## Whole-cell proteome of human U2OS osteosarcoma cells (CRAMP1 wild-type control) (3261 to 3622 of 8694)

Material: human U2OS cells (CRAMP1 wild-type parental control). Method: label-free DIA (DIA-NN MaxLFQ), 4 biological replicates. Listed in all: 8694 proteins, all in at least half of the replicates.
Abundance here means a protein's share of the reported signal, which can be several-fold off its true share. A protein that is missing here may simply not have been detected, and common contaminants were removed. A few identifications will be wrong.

ARHGAP17 (Rho GTPase-activating protein 17) | 35 ppm
GGCT (Gamma-glutamylcyclotransferase) | 35 ppm
FUNDC2 (FUN14 domain-containing protein 2) | 35 ppm
TSC2 (Tuberin) | 35 ppm
UTP20 (Small subunit processome component 20 homolog) | 35 ppm
RTF1 (RNA polymerase-associated protein RTF1 homolog) | 35 ppm
ARAP3 (Arf-GAP with Rho-GAP domain, ANK repeat and PH domain-containing protein 3) | 35 ppm
TSEN15 (tRNA-splicing endonuclease subunit Sen15) | 35 ppm
PAF1 (RNA polymerase II-associated factor 1 homolog) | 35 ppm
RPP14 (Ribonuclease P protein subunit p14) | 35 ppm
USP4 (Ubiquitin carboxyl-terminal hydrolase 4) | 35 ppm
DHX40 (Probable ATP-dependent RNA helicase DHX40) | 35 ppm
JUP (Junction plakoglobin) | 34 ppm
FBXL19 (F-box/LRR-repeat protein 19) | 34 ppm
CEMIP2 (Cell surface hyaluronidase CEMIP2) | 34 ppm
ZNF622 (Cytoplasmic 60S subunit biogenesis factor ZNF622) | 34 ppm
ZNF22 (Zinc finger protein 22) | 34 ppm
SETX (Probable helicase senataxin) | 34 ppm
GID8 (Glucose-induced degradation protein 8 homolog) | 34 ppm
GINS1 (DNA replication complex GINS protein PSF1) | 34 ppm
PTPRK (Receptor-type tyrosine-protein phosphatase kappa) | 34 ppm
POU2F1 (POU domain, class 2, transcription factor 1) | 34 ppm
AUH (Methylglutaconyl-CoA hydratase, mitochondrial) | 34 ppm
NFS1 (Cysteine desulfurase) | 34 ppm
TRMT1L (tRNA (guanine(27)-N(2))-dimethyltransferase) | 34 ppm
CAMK4 (Calcium/calmodulin-dependent protein kinase type IV) | 34 ppm
CDC34 (Ubiquitin-conjugating enzyme E2 R1) | 34 ppm
HSPG2 (Basement membrane-specific heparan sulfate proteoglycan core protein) | 34 ppm
FOXP1 (Forkhead box protein P1) | 34 ppm
ELP6 (Elongator complex protein 6) | 34 ppm
DCTN5 (Dynactin subunit 5) | 34 ppm
YES1 (Tyrosine-protein kinase Yes) | 34 ppm
PARS2 (Probable proline--tRNA ligase, mitochondrial) | 34 ppm
COG5 (Conserved oligomeric Golgi complex subunit 5) | 34 ppm
EXOC6B (Exocyst complex component 6B) | 34 ppm
CADM4 (Cell adhesion molecule 4) | 34 ppm
ERCC6L (DNA excision repair protein ERCC-6-like) | 34 ppm
BIN3 (Bridging integrator 3) | 34 ppm
CLCC1 (Chloride channel CLIC-like protein 1) | 34 ppm
DDX11 (ATP-dependent DNA helicase DDX11) | 34 ppm
UBE2G2 (Ubiquitin-conjugating enzyme E2 G2) | 34 ppm
ELFN1 (Protein ELFN1) | 34 ppm
IKBIP (Inhibitor of nuclear factor kappa-B kinase-interacting protein) | 34 ppm
LPIN1 (Phosphatidate phosphatase LPIN1) | 34 ppm
BTAF1 (TATA-binding protein-associated factor 172) | 34 ppm
NDRG2 (Protein NDRG2) | 34 ppm
CDC42EP4 (Cdc42 effector protein 4) | 34 ppm
CSTF2T (Cleavage stimulation factor subunit 2 tau variant) | 34 ppm
CDK5RAP3 (CDK5 regulatory subunit-associated protein 3) | 34 ppm
CUEDC2 (CUE domain-containing protein 2) | 34 ppm
PPIG (Peptidyl-prolyl cis-trans isomerase G) | 34 ppm
IMP3 (U3 small nucleolar ribonucleoprotein protein IMP3) | 34 ppm
RAP1GAP2 (Rap1 GTPase-activating protein 2) | 34 ppm
ZFP36L1 (mRNA decay activator protein ZFP36L1) | 34 ppm
RACGAP1 (Rac GTPase-activating protein 1) | 34 ppm
PTGR3 (Prostaglandin reductase 3) | 34 ppm
PIP4K2A (Phosphatidylinositol 5-phosphate 4-kinase type-2 alpha) | 34 ppm
BCS1L (Mitochondrial chaperone BCS1) | 33 ppm
NCDN (Neurochondrin) | 33 ppm
DPY19L1 (Protein C-mannosyl-transferase DPY19L1) | 33 ppm
SNX17 (Sorting nexin-17) | 33 ppm
C19orf25 (UPF0449 protein C19orf25) | 33 ppm
REPS1 (RalBP1-associated Eps domain-containing protein 1) | 33 ppm
QSOX2 (Sulfhydryl oxidase 2) | 33 ppm
ISCA2 (Iron-sulfur cluster assembly 2 homolog, mitochondrial) | 33 ppm
EDIL3 (EGF-like repeat and discoidin I-like domain-containing protein 3) | 33 ppm
ANKRD52 (Serine/threonine-protein phosphatase 6 regulatory ankyrin repeat subunit C) | 33 ppm
CIAO2B (Cytosolic iron-sulfur assembly component 2B) | 33 ppm
STARD13 (StAR-related lipid transfer protein 13) | 33 ppm
FGF2 (Fibroblast growth factor 2) | 33 ppm
KATNAL1 (Katanin p60 ATPase-containing subunit A-like 1) | 33 ppm
RTL8C (Retrotransposon Gag-like protein 8C) | 33 ppm
SDHC (Succinate dehydrogenase cytochrome b560 subunit, mitochondrial) | 33 ppm
CCDC9B (Coiled-coil domain-containing protein 9B) | 33 ppm
DPH1 (2-(3-amino-3-carboxypropyl)histidine synthase subunit 1) | 33 ppm
CCNK (Cyclin-K) | 33 ppm
CEP170 (Centrosomal protein of 170 kDa) | 33 ppm
POLR1G (DNA-directed RNA polymerase I subunit RPA34) | 33 ppm
RAB9A (Ras-related protein Rab-9A) | 33 ppm
USP8 (Ubiquitin carboxyl-terminal hydrolase 8) | 33 ppm
SUZ12 (Polycomb protein SUZ12) | 33 ppm
UTP25 (U3 small nucleolar RNA-associated protein 25 homolog) | 33 ppm
RAB23 (Ras-related protein Rab-23) | 33 ppm
FRMD6 (FERM domain-containing protein 6) | 33 ppm
CLSPN (Claspin) | 33 ppm
PCCB (Propionyl-CoA carboxylase beta chain, mitochondrial) | 33 ppm
ANAPC2 (Anaphase-promoting complex subunit 2) | 33 ppm
VAC14 (Protein VAC14 homolog) | 33 ppm
RBKS (Ribokinase) | 33 ppm
PLK1 (Serine/threonine-protein kinase PLK1) | 33 ppm
CDC23 (Cell division cycle protein 23 homolog) | 33 ppm
CENATAC (Centrosomal AT-AC splicing factor) | 33 ppm
COL4A2 (Collagen alpha-2(IV) chain) | 33 ppm
WDR4 (tRNA (guanine-N(7)-)-methyltransferase non-catalytic subunit WDR4) | 33 ppm
TPX2 (Targeting protein for Xklp2) | 33 ppm
ESYT2 (Extended synaptotagmin-2) | 33 ppm
SNU13 (NHP2-like protein 1) | 33 ppm
PHLDB1 (Pleckstrin homology-like domain family B member 1) | 33 ppm
STAT6 (Signal transducer and activator of transcription 6) | 33 ppm
CTDNEP1 (CTD nuclear envelope phosphatase 1) | 33 ppm
MTMR14 (Phosphatidylinositol-3,5-bisphosphate 3-phosphatase MTMR14) | 33 ppm
MAOA (Amine oxidase [flavin-containing] A) | 33 ppm
RBFA (Putative ribosome-binding factor A, mitochondrial) | 33 ppm
HMGA1 (High mobility group protein HMG-I/HMG-Y) | 33 ppm
TMEM70 (Transmembrane protein 70, mitochondrial) | 33 ppm
WDR54 (WD repeat-containing protein 54) | 33 ppm
OSTF1 (Osteoclast-stimulating factor 1) | 33 ppm
APLF (Aprataxin and PNK-like factor) | 33 ppm
NCK1 (SH2/SH3 adapter protein NCK1) | 33 ppm
ABCC1 (Multidrug resistance-associated protein 1) | 33 ppm
NADK2 (NAD kinase 2, mitochondrial) | 33 ppm
MBD3 (Methyl-CpG-binding domain protein 3) | 33 ppm
WDR45 (WD repeat domain phosphoinositide-interacting protein 4) | 33 ppm
TNPO3 (Transportin-3) | 32 ppm
TRUB1 (Pseudouridylate synthase TRUB1) | 32 ppm
ITSN2 (Intersectin-2) | 32 ppm
FDX1 (Adrenodoxin, mitochondrial) | 32 ppm
AMFR (E3 ubiquitin-protein ligase AMFR) | 32 ppm
CHTOP (Chromatin target of PRMT1 protein) | 32 ppm
CHMP7 (Charged multivesicular body protein 7) | 32 ppm
TBC1D17 (TBC1 domain family member 17) | 32 ppm
MED15 (Mediator of RNA polymerase II transcription subunit 15) | 32 ppm
KANK2 (KN motif and ankyrin repeat domain-containing protein 2) | 32 ppm
CDC20 (Cell division cycle protein 20 homolog) | 32 ppm
SMDT1 (Essential MCU regulator, mitochondrial) | 32 ppm
ZNF207 (BUB3-interacting and GLEBS motif-containing protein ZNF207) | 32 ppm
ALG3 (Dol-P-Man:Man(5)GlcNAc(2)-PP-Dol alpha-1,3-mannosyltransferase) | 32 ppm
TMEM165 (Putative divalent cation/proton antiporter TMEM165) | 32 ppm
SIRPA (Tyrosine-protein phosphatase non-receptor type substrate 1) | 32 ppm
STXBP4 (Syntaxin-binding protein 4) | 32 ppm
CUL1 (Cullin-1) | 32 ppm
KLHL11 (Kelch-like protein 11) | 32 ppm
GGPS1 (Geranylgeranyl pyrophosphate synthase) | 32 ppm
MOB2 (MOB kinase activator 2) | 32 ppm
GOPC (Golgi-associated PDZ and coiled-coil motif-containing protein) | 32 ppm
CBFB (Core-binding factor subunit beta) | 32 ppm
COL6A1 (Collagen alpha-1(VI) chain) | 32 ppm
RANBP6 (Ran-binding protein 6) | 32 ppm
MMP14 (Matrix metalloproteinase-14) | 32 ppm
TRMT61B (tRNA (adenine(58)-N(1))-methyltransferase, mitochondrial) | 32 ppm
COG2 (Conserved oligomeric Golgi complex subunit 2) | 32 ppm
TLCD1 (TLC domain-containing protein 1) | 32 ppm
MTMR12 (Myotubularin-related protein 12) | 32 ppm
STAM2 (Signal transducing adapter molecule 2) | 32 ppm
SDHD (Succinate dehydrogenase [ubiquinone] cytochrome b small subunit, mitochondrial) | 32 ppm
LTN1 (E3 ubiquitin-protein ligase listerin) | 32 ppm
RPP25L (Ribonuclease P protein subunit p25-like protein) | 32 ppm
PEX11B (Peroxisomal membrane protein 11B) | 32 ppm
METAP2 (Methionine aminopeptidase 2) | 32 ppm
OS9 (Protein OS-9) | 32 ppm
MED18 (Mediator of RNA polymerase II transcription subunit 18) | 32 ppm
GATD1 (Glutamine amidotransferase-like class 1 domain-containing protein 1) | 32 ppm
ORC3 (Origin recognition complex subunit 3) | 32 ppm
LARP7 (La-related protein 7) | 32 ppm
EPHX2 (Bifunctional epoxide hydrolase 2) | 32 ppm
AGO1 (Protein argonaute-1) | 32 ppm
ENPP4 (Bis(5'-adenosyl)-triphosphatase ENPP4) | 32 ppm
HPF1 (Histone PARylation factor 1) | 32 ppm
TMEM30A (Cell cycle control protein 50A) | 32 ppm
HLCS (Biotin--protein ligase) | 32 ppm
PRRC2B (Protein PRRC2B) | 32 ppm
METTL5 (rRNA N(6)-adenosine-methyltransferase METTL5) | 32 ppm
OPA3 (Optic atrophy 3 protein) | 32 ppm
BCAP29 (B-cell receptor-associated protein 29) | 32 ppm
NOP56 (Nucleolar protein 56) | 32 ppm
TRAPPC2L (Trafficking protein particle complex subunit 2-like protein) | 32 ppm
ARMH3 (Armadillo-like helical domain-containing protein 3) | 32 ppm
SAP130 (Histone deacetylase complex subunit SAP130) | 32 ppm
NDUFB6 (NADH dehydrogenase [ubiquinone] 1 beta subcomplex subunit 6) | 32 ppm
SMYD2 (N-lysine methyltransferase SMYD2) | 32 ppm
KIAA2013 (Uncharacterized protein KIAA2013) | 32 ppm
POLD3 (DNA polymerase delta subunit 3) | 32 ppm
ARID1A (AT-rich interactive domain-containing protein 1A) | 32 ppm
BCKDK (Branched-chain alpha-ketoacid dehydrogenase kinase) | 32 ppm
TTF2 (Transcription termination factor 2) | 32 ppm
NBEAL2 (Neurobeachin-like protein 2) | 32 ppm
LIMA1 (LIM domain and actin-binding protein 1) | 32 ppm
MAPKAP1 (Target of rapamycin complex 2 subunit MAPKAP1) | 32 ppm
HAPLN1 (Hyaluronan and proteoglycan link protein 1) | 32 ppm
VRK2 (Serine/threonine-protein kinase VRK2) | 32 ppm
FAM111B (Serine protease FAM111B) | 32 ppm
TENM3 (Teneurin-3) | 32 ppm
FHIP2B (FHF complex subunit HOOK-interacting protein 2B) | 32 ppm
PKMYT1 (Membrane-associated tyrosine- and threonine-specific cdc2-inhibitory kinase) | 32 ppm
DMAC2L (ATP synthase subunit s, mitochondrial) | 32 ppm
TMEM97 (Sigma intracellular receptor 2) | 31 ppm
USP13 (Ubiquitin carboxyl-terminal hydrolase 13) | 31 ppm
WDR13 (WD repeat-containing protein 13) | 31 ppm
VPS26C (Vacuolar protein sorting-associated protein 26C) | 31 ppm
CNTNAP1 (Contactin-associated protein 1) | 31 ppm
SOD1 (Superoxide dismutase [Cu-Zn]) | 31 ppm
NOP58 (Nucleolar protein 58) | 31 ppm
BRK1 (Protein BRICK1) | 31 ppm
PHF3 (PHD finger protein 3) | 31 ppm
PTK7 (Inactive tyrosine-protein kinase 7) | 31 ppm
DYNC1LI2 (Cytoplasmic dynein 1 light intermediate chain 2) | 31 ppm
FRMD8 (FERM domain-containing protein 8) | 31 ppm
SESN3 (Sestrin-3) | 31 ppm
DPH6 (Diphthine--ammonia ligase) | 31 ppm
NAA35 (N-alpha-acetyltransferase 35, NatC auxiliary subunit) | 31 ppm
KDM5C (Lysine-specific demethylase 5C) | 31 ppm
TBC1D23 (TBC1 domain family member 23) | 31 ppm
BOD1 (Biorientation of chromosomes in cell division protein 1) | 31 ppm
MLF2 (Myeloid leukemia factor 2) | 31 ppm
RXRA (Retinoic acid receptor RXR-alpha) | 31 ppm
ZFYVE19 (Abscission/NoCut checkpoint regulator) | 31 ppm
CAST (Calpastatin) | 31 ppm
CCNB2 (G2/mitotic-specific cyclin-B2) | 31 ppm
MEN1 (Menin) | 31 ppm
NISCH (Nischarin) | 31 ppm
RBM33 (RNA-binding protein 33) | 31 ppm
CIAO2A (Cytosolic iron-sulfur assembly component 2A) | 31 ppm
NUDT16 (U8 snoRNA-decapping enzyme) | 31 ppm
NUCB1 (Nucleobindin-1) | 31 ppm
ZCCHC8 (Zinc finger CCHC domain-containing protein 8) | 31 ppm
NUDT3 (Diphosphoinositol polyphosphate phosphohydrolase 1) | 31 ppm
SEC61B (Protein transport protein Sec61 subunit beta) | 31 ppm
MPZL1 (Myelin protein zero-like protein 1) | 31 ppm
MRI1 (Methylthioribose-1-phosphate isomerase) | 31 ppm
PLCD1 (1-phosphatidylinositol 4,5-bisphosphate phosphodiesterase delta-1) | 31 ppm
EPB41L1 (Band 4.1-like protein 1) | 31 ppm
RPUSD2 (Pseudouridylate synthase RPUSD2) | 31 ppm
ROBO1 (Roundabout homolog 1) | 31 ppm
HECTD1 (E3 ubiquitin-protein ligase HECTD1) | 31 ppm
PLXNA1 (Plexin-A1) | 31 ppm
SLFN5 (Schlafen family member 5) | 31 ppm
RPS6KB2 (Ribosomal protein S6 kinase beta-2) | 31 ppm
PDIA5 (Protein disulfide-isomerase A5) | 31 ppm
RABGGTA (Geranylgeranyl transferase type-2 subunit alpha) | 31 ppm
STXBP1 (Syntaxin-binding protein 1) | 31 ppm
PUS7L (Pseudouridylate synthase PUS7L) | 31 ppm
JAK1 (Tyrosine-protein kinase JAK1) | 31 ppm
ASCC3 (Activating signal cointegrator 1 complex subunit 3) | 31 ppm
GPRC5A (Retinoic acid-induced protein 3) | 31 ppm
CRTC2 (CREB-regulated transcription coactivator 2) | 31 ppm
RAPH1 (Ras-associated and pleckstrin homology domains-containing protein 1) | 31 ppm
MFAP1 (Microfibrillar-associated protein 1) | 31 ppm
MFSD10 (Major facilitator superfamily domain-containing protein 10) | 31 ppm
DCAKD (Dephospho-CoA kinase domain-containing protein) | 31 ppm
DOHH (Deoxyhypusine hydroxylase) | 31 ppm
TTC39B (Tetratricopeptide repeat protein 39B) | 31 ppm
MRPL20 (Large ribosomal subunit protein bL20m) | 31 ppm
EFR3A (Protein EFR3 homolog A) | 31 ppm
FUCA1 (Tissue alpha-L-fucosidase) | 31 ppm
FAM241A (Uncharacterized protein FAM241A) | 31 ppm
FNTA (Protein farnesyltransferase/geranylgeranyltransferase type-1 subunit alpha) | 31 ppm
GALT (Galactose-1-phosphate uridylyltransferase) | 31 ppm
ASH2L (Set1/Ash2 histone methyltransferase complex subunit ASH2) | 31 ppm
MICAL2 ([F-actin]-monooxygenase MICAL2) | 31 ppm
ORMDL3 (ORM1-like protein 3) | 31 ppm
ECD (Protein ecdysoneless homolog) | 31 ppm
RGS10 (Regulator of G-protein signaling 10) | 31 ppm
CAMKK1 (Calcium/calmodulin-dependent protein kinase kinase 1) | 31 ppm
GOLM1 (Golgi membrane protein 1) | 31 ppm
CIAPIN1 (Anamorsin) | 31 ppm
MYO1B (Unconventional myosin-Ib) | 31 ppm
OXSM (3-oxoacyl-[acyl-carrier-protein] synthase, mitochondrial) | 31 ppm
ZC3H7B (Zinc finger CCCH domain-containing protein 7B) | 31 ppm
PSMD9 (26S proteasome non-ATPase regulatory subunit 9) | 31 ppm
CBR4 (3-oxoacyl-[acyl-carrier-protein] reductase) | 31 ppm
FERMT1 (Fermitin family homolog 1) | 30 ppm
MAP3K1 (Mitogen-activated protein kinase kinase kinase 1) | 30 ppm
SCPEP1 (Retinoid-inducible serine carboxypeptidase) | 30 ppm
MTR (Methionine synthase) | 30 ppm
ATG5 (Autophagy protein 5) | 30 ppm
NT5DC1 (5'-nucleotidase domain-containing protein 1) | 30 ppm
RAB27A (Ras-related protein Rab-27A) | 30 ppm
ARPC1A (Actin-related protein 2/3 complex subunit 1A) | 30 ppm
P4HA1 (Prolyl 4-hydroxylase subunit alpha-1) | 30 ppm
RAPGEF1 (Rap guanine nucleotide exchange factor 1) | 30 ppm
FLOT1 (Flotillin-1) | 30 ppm
ZC3H4 (Zinc finger CCCH domain-containing protein 4) | 30 ppm
COMMD7 (COMM domain-containing protein 7) | 30 ppm
ZNF638 (Zinc finger protein 638) | 30 ppm
RB1 (Retinoblastoma-associated protein) | 30 ppm
TBC1D13 (TBC1 domain family member 13) | 30 ppm
XYLT2 (Xylosyltransferase 2) | 30 ppm
LEMD2 (LEM domain-containing protein 2) | 30 ppm
ACP2 (Lysosomal acid phosphatase) | 30 ppm
ERI1 (3'-5' exoribonuclease 1) | 30 ppm
PLEKHF1 (Pleckstrin homology domain-containing family F member 1) | 30 ppm
DIP2B (Disco-interacting protein 2 homolog B) | 30 ppm
COG6 (Conserved oligomeric Golgi complex subunit 6) | 30 ppm
PRORP (Mitochondrial ribonuclease P catalytic subunit) | 30 ppm
CDK12 (Cyclin-dependent kinase 12) | 30 ppm
VRK1 (Serine/threonine-protein kinase VRK1) | 30 ppm
KCTD21 (BTB/POZ domain-containing protein KCTD21) | 30 ppm
PBXIP1 (Pre-B-cell leukemia transcription factor-interacting protein 1) | 30 ppm
SGF29 (SAGA-associated factor 29) | 30 ppm
MCU (Calcium uniporter protein, mitochondrial) | 30 ppm
TSC22D4 (TSC22 domain family protein 4) | 30 ppm
DPH2 (2-(3-amino-3-carboxypropyl)histidine synthase subunit 2) | 30 ppm
CCDC86 (Coiled-coil domain-containing protein 86) | 30 ppm
IMP4 (U3 small nucleolar ribonucleoprotein protein IMP4) | 30 ppm
POLG (DNA polymerase subunit gamma-1) | 30 ppm
ARMC6 (Armadillo repeat-containing protein 6) | 30 ppm
SCAF4 (SR-related and CTD-associated factor 4) | 30 ppm
LSM8 (U6 snRNA-associated Sm-like protein LSm8) | 30 ppm
PIP4K2C (Phosphatidylinositol 5-phosphate 4-kinase type-2 gamma) | 30 ppm
ZFPL1 (Zinc finger protein-like 1) | 30 ppm
SMARCE1 (SWI/SNF-related matrix-associated actin-dependent regulator of chromatin subfamily E member 1) | 30 ppm
ZFTRAF1 (Zinc finger TRAF-type-containing protein 1) | 30 ppm
SLC4A7 (Sodium bicarbonate cotransporter 3) | 30 ppm
MORC2 (ATPase MORC2) | 30 ppm
PTPN12 (Tyrosine-protein phosphatase non-receptor type 12) | 30 ppm
POLR3C (DNA-directed RNA polymerase III subunit RPC3) | 30 ppm
SNX4 (Sorting nexin-4) | 30 ppm
GTF2E1 (General transcription factor IIE subunit 1) | 30 ppm
NUMBL (Numb-like protein) | 30 ppm
HDAC3 (Histone deacetylase 3) | 30 ppm
LYRM4 (LYR motif-containing protein 4) | 30 ppm
SYNPO (Synaptopodin) | 30 ppm
RPRD2 (Regulation of nuclear pre-mRNA domain-containing protein 2) | 30 ppm
ARHGEF2 (Rho guanine nucleotide exchange factor 2) | 30 ppm
RAD51C (DNA repair protein RAD51 homolog 3) | 30 ppm
PPP2R2D (Serine/threonine-protein phosphatase 2A 55 kDa regulatory subunit B delta isoform) | 29 ppm
DYNC2I2 (Cytoplasmic dynein 2 intermediate chain 2) | 29 ppm
LSM12 (Protein LSM12) | 29 ppm
SDF2L1 (Stromal cell-derived factor 2-like protein 1) | 29 ppm
MYO9B (Unconventional myosin-IXb) | 29 ppm
SSNA1 (Microtubule nucleation factor SSNA1) | 29 ppm
RETSAT (All-trans-retinol 13,14-reductase) | 29 ppm
ARHGEF10 (Rho guanine nucleotide exchange factor 10) | 29 ppm
SNF8 (Vacuolar-sorting protein SNF8) | 29 ppm
DIAPH2 (Protein diaphanous homolog 2) | 29 ppm
RBM10 (RNA-binding protein 10) | 29 ppm
MAN2C1 (Alpha-mannosidase 2C1) | 29 ppm
BRIP1 (Fanconi anemia group J protein) | 29 ppm
ARMC10 (Armadillo repeat-containing protein 10) | 29 ppm
DNAAF10 (Dynein axonemal assembly factor 10) | 29 ppm
RNGTT (mRNA-capping enzyme) | 29 ppm
EPHA2 (Ephrin type-A receptor 2) | 29 ppm
NUDCD2 (NudC domain-containing protein 2) | 29 ppm
TIMM10B (Mitochondrial import inner membrane translocase subunit Tim10 B) | 29 ppm
SRPK2 (SRSF protein kinase 2) | 29 ppm
ORMDL2 (ORM1-like protein 2) | 29 ppm
MICALL1 (MICAL-like protein 1) | 29 ppm
BUB1B (Mitotic checkpoint serine/threonine-protein kinase BUB1 beta) | 29 ppm
GMPR2 (GMP reductase 2) | 29 ppm
STRIP1 (Striatin-interacting protein 1) | 29 ppm
GGA3 (ADP-ribosylation factor-binding protein GGA3) | 29 ppm
SPAST (Spastin) | 29 ppm
KIFC1 (Kinesin-like protein KIFC1) | 29 ppm
VPS26B (Vacuolar protein sorting-associated protein 26B) | 29 ppm
UPF3B (Regulator of nonsense transcripts 3B) | 29 ppm
PALS1 (Protein PALS1) | 29 ppm
KIF21A (Kinesin-like protein KIF21A) | 29 ppm
FKBP7 (Peptidyl-prolyl cis-trans isomerase FKBP7) | 29 ppm
PLEK2 (Pleckstrin-2) | 29 ppm
TRPT1 (tRNA 2'-phosphotransferase 1) | 29 ppm
CMTR2 (Cap-specific mRNA (nucleoside-2'-O-)-methyltransferase 2) | 29 ppm
HIF1AN (Hypoxia-inducible factor 1-alpha inhibitor) | 29 ppm
C1orf52 (UPF0690 protein C1orf52) | 29 ppm
VPS39 (Vam6/Vps39-like protein) | 29 ppm
THOC2 (THO complex subunit 2) | 29 ppm
CIC (Protein capicua homolog) | 29 ppm
MRM1 (rRNA methyltransferase 1, mitochondrial) | 29 ppm
IGSF8 (Immunoglobulin superfamily member 8) | 29 ppm
MED16 (Mediator of RNA polymerase II transcription subunit 16) | 29 ppm
CLPB (Mitochondrial disaggregase) | 29 ppm
CFAP20 (Cilia- and flagella-associated protein 20) | 29 ppm
SORT1 (Sortilin) | 29 ppm